## A0AAG2TVE0 Ig-like domain-containing protein in Homo sapiens

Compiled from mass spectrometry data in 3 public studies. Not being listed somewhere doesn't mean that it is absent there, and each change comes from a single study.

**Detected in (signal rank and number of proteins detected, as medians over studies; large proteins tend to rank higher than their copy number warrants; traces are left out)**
thoracic aorta: #1000 of 6800 (1 study)
heart: #1200 of 4200 (1 study)
hCMEC/D3 cells: #2200 of 3200 (1 study)